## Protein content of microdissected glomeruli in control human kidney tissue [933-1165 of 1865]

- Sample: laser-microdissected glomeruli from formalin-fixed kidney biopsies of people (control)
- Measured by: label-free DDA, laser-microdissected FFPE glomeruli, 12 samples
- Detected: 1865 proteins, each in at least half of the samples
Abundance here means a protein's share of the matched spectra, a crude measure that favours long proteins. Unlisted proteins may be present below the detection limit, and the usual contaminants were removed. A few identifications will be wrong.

| rank | symbol | share (%) | detected in |
| --- | --- | --- | --- |
| 933 | SLC25A1 | 0.02 | 12/12 |
| 934 | ABLIM2 | 0.02 | 12/12 |
| 935 | ITM2B | 0.02 | 11/12 |
| 936 | PRCP | 0.02 | 12/12 |
| 937 | KCTD8/KCTD12 | 0.02 | 12/12 |
| 938 | BLVRA | 0.02 | 12/12 |
| 939 | UBA2 | 0.02 | 12/12 |
| 940 | FAM120A | 0.02 | 11/12 |
| 941 | TPT1/TPT1P8 | 0.02 | 12/12 |
| 942 | AP3D1 | 0.02 | 11/12 |
| 943 | ETHE1 | 0.02 | 12/12 |
| 944 | ACSM1/ACSM2A | 0.02 | 7/12 |
| 945 | CMPK1 | 0.02 | 12/12 |
| 946 | TMEM43 | 0.02 | 12/12 |
| 947 | SSBP1 | 0.02 | 12/12 |
| 948 | RAD23A | 0.02 | 12/12 |
| 949 | S100A13 | 0.019 | 11/12 |
| 950 | KHK | 0.019 | 11/12 |
| 951 | RPL22 | 0.019 | 12/12 |
| 952 | NAPRT | 0.019 | 11/12 |
| 953 | RPS27 | 0.019 | 12/12 |
| 954 | STT3A | 0.019 | 12/12 |
| 955 | OLA1 | 0.019 | 12/12 |
| 956 | IST1 | 0.019 | 11/12 |
| 957 | RBBP4 | 0.019 | 12/12 |
| 958 | PDXK | 0.019 | 12/12 |
| 959 | NACA/NACA4P | 0.019 | 12/12 |
| 960 | HIBCH | 0.019 | 12/12 |
| 961 | AP1G1 | 0.019 | 10/12 |
| 962 | SF3B1 | 0.019 | 11/12 |
| 963 | MAP1S | 0.019 | 11/12 |
| 964 | PSMC5 | 0.019 | 12/12 |
| 965 | MRGPRF | 0.019 | 12/12 |
| 966 | PFKM | 0.019 | 11/12 |
| 967 | GLS | 0.019 | 12/12 |
| 968 | GNG12 | 0.019 | 12/12 |
| 969 | FARP1 | 0.019 | 12/12 |
| 970 | TRIOBP | 0.019 | 12/12 |
| 971 | H1-5 | 0.019 | 12/12 |
| 972 | HPRT1/PRTFDC1 | 0.019 | 12/12 |
| 973 | PTPA | 0.019 | 12/12 |
| 974 | SDHB | 0.019 | 12/12 |
| 975 | NEDD8 | 0.019 | 12/12 |
| 976 | SUB1 | 0.019 | 12/12 |
| 977 | NDUFV1 | 0.019 | 12/12 |
| 978 | TRIM25 | 0.019 | 12/12 |
| 979 | BCL2L13 | 0.019 | 12/12 |
| 980 | PRX | 0.019 | 12/12 |
| 981 | ARHGEF12 | 0.019 | 11/12 |
| 982 | EHD2 | 0.019 | 12/12 |
| 983 | ARCN1 | 0.019 | 12/12 |
| 984 | RO60 | 0.019 | 12/12 |
| 985 | ATP6V1E1/ATP6V1E2 | 0.018 | 12/12 |
| 986 | H1-2 | 0.018 | 12/12 |
| 987 | SUCLA2 | 0.018 | 12/12 |
| 988 | NDRG2 | 0.018 | 11/12 |
| 989 | PRKACA | 0.018 | 12/12 |
| 990 | PPP2CB | 0.018 | 12/12 |
| 991 | SAR1A | 0.018 | 12/12 |
| 992 | ARRB2/ARRB1 | 0.018 | 12/12 |
| 993 | COX5B | 0.018 | 12/12 |
| 994 | HNRNPAB | 0.018 | 12/12 |
| 995 | ABRACL | 0.018 | 12/12 |
| 996 | GET3 | 0.018 | 12/12 |
| 997 | CPT1A | 0.018 | 11/12 |
| 998 | NTN4 | 0.018 | 11/12 |
| 999 | SF3B2 | 0.018 | 12/12 |
| 1000 | SH3BGRL2 | 0.018 | 12/12 |
| 1001 | SAMHD1 | 0.018 | 11/12 |
| 1002 | S100A16 | 0.018 | 12/12 |
| 1003 | PSMB8 | 0.018 | 11/12 |
| 1004 | ALDH1L1/ALDH1L2 | 0.018 | 11/12 |
| 1005 | FNBP1L | 0.018 | 12/12 |
| 1006 | RPL26/RPL26L1 | 0.018 | 11/12 |
| 1007 | CPNE8/CPNE9/CPNE5 | 0.018 | 12/12 |
| 1008 | RPLP1 | 0.018 | 12/12 |
| 1009 | PRKCB/PRKCA | 0.018 | 12/12 |
| 1010 | FERMT3 | 0.018 | 12/12 |
| 1011 | UBE2V1 | 0.018 | 12/12 |
| 1012 | ANPEP | 0.018 | 10/12 |
| 1013 | LMAN1 | 0.018 | 12/12 |
| 1014 | PSMA4 | 0.018 | 12/12 |
| 1015 | ADIRF | 0.018 | 12/12 |
| 1016 | WASF2 | 0.018 | 12/12 |
| 1017 | ATP5MF | 0.018 | 12/12 |
| 1018 | ITIH2 | 0.018 | 11/12 |
| 1019 | SNRPB/SNRPN | 0.017 | 12/12 |
| 1020 | QARS1 | 0.017 | 12/12 |
| 1021 | RPS24 | 0.017 | 12/12 |
| 1022 | PTGES3 | 0.017 | 12/12 |
| 1023 | NDUFS3 | 0.017 | 11/12 |
| 1024 | TUBB8 | 0.017 | 12/12 |
| 1025 | HLA-C | 0.017 | 12/12 |
| 1026 | LUM | 0.017 | 11/12 |
| 1027 | SRP14 | 0.017 | 12/12 |
| 1028 | RNPEP | 0.017 | 12/12 |
| 1029 | CBX3 | 0.017 | 12/12 |
| 1030 | MARS1 | 0.017 | 11/12 |
| 1031 | LHPP | 0.017 | 12/12 |
| 1032 | SBDS | 0.017 | 12/12 |
| 1033 | PTMA | 0.017 | 12/12 |
| 1034 | EIF4B | 0.017 | 12/12 |
| 1035 | MACROH2A2 | 0.017 | 11/12 |
| 1036 | HUWE1 | 0.017 | 12/12 |
| 1037 | BLMH | 0.017 | 12/12 |
| 1038 | RAP1A | 0.017 | 12/12 |
| 1039 | ATP5MG | 0.017 | 12/12 |
| 1040 | DDB1 | 0.017 | 12/12 |
| 1041 | RPL28 | 0.017 | 12/12 |
| 1042 | ELOB | 0.017 | 11/12 |
| 1043 | CTSZ | 0.017 | 12/12 |
| 1044 | PAFAH1B2 | 0.017 | 12/12 |
| 1045 | FLII | 0.017 | 11/12 |
| 1046 | AARS1 | 0.016 | 12/12 |
| 1047 | SHMT1 | 0.016 | 11/12 |
| 1048 | TXNDC17 | 0.016 | 12/12 |
| 1049 | PRPF8 | 0.016 | 12/12 |
| 1050 | PGRMC2 | 0.016 | 12/12 |
| 1051 | OTUB1 | 0.016 | 12/12 |
| 1052 | A1BG | 0.016 | 10/12 |
| 1053 | PTMS | 0.016 | 12/12 |
| 1054 | RPS28 | 0.016 | 12/12 |
| 1055 | G6PD | 0.016 | 11/12 |
| 1056 | NIT1 | 0.016 | 12/12 |
| 1057 | IGKV3-20 | 0.016 | 12/12 |
| 1058 | HDGFL3 | 0.016 | 12/12 |
| 1059 | MPST | 0.016 | 12/12 |
| 1060 | RANBP1/PKIB | 0.016 | 12/12 |
| 1061 | ATP5PB | 0.016 | 11/12 |
| 1062 | PCCB | 0.016 | 11/12 |
| 1063 | SLC25A13 | 0.016 | 12/12 |
| 1064 | ACP1 | 0.016 | 12/12 |
| 1065 | TOR1AIP1 | 0.016 | 12/12 |
| 1066 | TPM2 | 0.016 | 12/12 |
| 1067 | COL12A1 | 0.016 | 9/12 |
| 1068 | ACAA1 | 0.016 | 12/12 |
| 1069 | RAB5A | 0.016 | 12/12 |
| 1070 | GSTT1 | 0.016 | 10/12 |
| 1071 | NARS1 | 0.016 | 11/12 |
| 1072 | G3BP1 | 0.016 | 12/12 |
| 1073 | SLC25A6 | 0.016 | 12/12 |
| 1074 | NQO2 | 0.016 | 8/12 |
| 1075 | RPL19 | 0.016 | 12/12 |
| 1076 | EIF3F | 0.016 | 12/12 |
| 1077 | UQCRB | 0.016 | 12/12 |
| 1078 | ALDH1A2 | 0.015 | 12/12 |
| 1079 | PSMD6 | 0.015 | 11/12 |
| 1080 | STOML2 | 0.015 | 12/12 |
| 1081 | CARHSP1 | 0.015 | 11/12 |
| 1082 | DYNLL1/DYNLL2 | 0.015 | 12/12 |
| 1083 | GSTK1 | 0.015 | 11/12 |
| 1084 | GLG1 | 0.015 | 11/12 |
| 1085 | C7 | 0.015 | 12/12 |
| 1086 | RBM39/RBM23 | 0.015 | 11/12 |
| 1087 | ARPC5 | 0.015 | 12/12 |
| 1088 | ITGA2 | 0.015 | 12/12 |
| 1089 | VPS29 | 0.015 | 12/12 |
| 1090 | DDAH1 | 0.015 | 11/12 |
| 1091 | DYNLRB2/DYNLRB1 | 0.015 | 12/12 |
| 1092 | FKBP3 | 0.015 | 12/12 |
| 1093 | PNPO | 0.015 | 10/12 |
| 1094 | RAB5B | 0.015 | 12/12 |
| 1095 | EML2 | 0.015 | 11/12 |
| 1096 | ORM2 | 0.015 | 12/12 |
| 1097 | PEF1 | 0.015 | 12/12 |
| 1098 | SORD | 0.015 | 9/12 |
| 1099 | PSMD13 | 0.015 | 11/12 |
| 1100 | UBE2D1/UBE2D3/UBE2D2/… | 0.015 | 12/12 |
| 1101 | ARL3 | 0.015 | 10/12 |
| 1102 | IGSF8 | 0.015 | 9/12 |
| 1103 | SNX2 | 0.015 | 12/12 |
| 1104 | ANGPTL6 | 0.015 | 10/12 |
| 1105 | RPL35A | 0.015 | 12/12 |
| 1106 | STX12 | 0.015 | 12/12 |
| 1107 | UBXN1 | 0.015 | 12/12 |
| 1108 | CEACAM5/CEACAM1/CEACAM8 | 0.015 | 12/12 |
| 1109 | BPNT1 | 0.015 | 12/12 |
| 1110 | KNG1 | 0.015 | 12/12 |
| 1111 | SRSF10/SRSF12 | 0.015 | 12/12 |
| 1112 | PPP2R2A/PPP2R2B/PPP2R2D/… | 0.015 | 12/12 |
| 1113 | AHCYL1/AHCYL2 | 0.015 | 12/12 |
| 1114 | API5 | 0.015 | 12/12 |
| 1115 | HINT2 | 0.015 | 12/12 |
| 1116 | TNPO2/TNPO1 | 0.015 | 12/12 |
| 1117 | LGALS3 | 0.015 | 12/12 |
| 1118 | ACOT2/ACOT6/ACOT1 | 0.015 | 10/12 |
| 1119 | PSMB7 | 0.015 | 11/12 |
| 1120 | PLXNB2 | 0.015 | 11/12 |
| 1121 | EIF3B | 0.014 | 12/12 |
| 1122 | NDUFS2 | 0.014 | 11/12 |
| 1123 | ERLIN1/ERLIN2 | 0.014 | 12/12 |
| 1124 | ATP5F1D | 0.014 | 12/12 |
| 1125 | CTBP1 | 0.014 | 12/12 |
| 1126 | CPM | 0.014 | 10/12 |
| 1127 | RPL36 | 0.014 | 12/12 |
| 1128 | VPS4B/FIGNL1 | 0.014 | 12/12 |
| 1129 | RPL27A | 0.014 | 12/12 |
| 1130 | C1QBP | 0.014 | 12/12 |
| 1131 | OXSR1/STK39 | 0.014 | 11/12 |
| 1132 | GALM | 0.014 | 11/12 |
| 1133 | NUTF2 | 0.014 | 12/12 |
| 1134 | ARHGEF17 | 0.014 | 9/12 |
| 1135 | DEFA1/DEFA3 | 0.014 | 12/12 |
| 1136 | CRKL | 0.014 | 12/12 |
| 1137 | UCHL1 | 0.014 | 8/12 |
| 1138 | PSAT1 | 0.014 | 10/12 |
| 1139 | RBPMS | 0.014 | 11/12 |
| 1140 | HAGH | 0.014 | 11/12 |
| 1141 | PSMD7 | 0.014 | 10/12 |
| 1142 | FBLN5 | 0.014 | 10/12 |
| 1143 | THRAP3 | 0.014 | 11/12 |
| 1144 | BCAP31 | 0.014 | 12/12 |
| 1145 | ADH1B/ADH1A/ADH4 | 0.014 | 10/12 |
| 1146 | MOGS | 0.014 | 12/12 |
| 1147 | MYADM | 0.014 | 12/12 |
| 1148 | PRPS2/PRPS1L1/PRPS1 | 0.014 | 12/12 |
| 1149 | IMPA1 | 0.014 | 11/12 |
| 1150 | MTARC1/MTARC2 | 0.014 | 12/12 |
| 1151 | RARS1 | 0.014 | 11/12 |
| 1152 | PHACTR4 | 0.014 | 9/12 |
| 1153 | COPS3 | 0.013 | 12/12 |
| 1154 | DYNC1LI2 | 0.013 | 12/12 |
| 1155 | STK25/STK26/STK24 | 0.013 | 12/12 |
| 1156 | CAMK2B/CAMK2G/CAMK2D/… | 0.013 | 12/12 |
| 1157 | COPS4 | 0.013 | 11/12 |
| 1158 | PGM5 | 0.013 | 11/12 |
| 1159 | RPL23 | 0.013 | 12/12 |
| 1160 | SSR4 | 0.013 | 11/12 |
| 1161 | POTEF/POTEE | 0.013 | 12/12 |
| 1162 | PSMD5 | 0.013 | 11/12 |
| 1163 | ACOT9 | 0.013 | 11/12 |
| 1164 | SEPTIN10 | 0.013 | 11/12 |
| 1165 | NAMPT | 0.013 | 8/12 |